Neurospora crassa Aspartate aminotransferase (NCU08411) [V5IPP8]

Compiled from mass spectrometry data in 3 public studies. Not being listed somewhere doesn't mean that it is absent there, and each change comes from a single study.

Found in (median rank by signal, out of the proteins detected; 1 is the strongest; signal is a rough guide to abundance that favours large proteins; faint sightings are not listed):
mycelium  no. 86 of 3600 (1 study)
cultured cells  no. 110 of 3200 (2 studies, 74 to 150)
conidia  no. 130 of 3600 (1 study)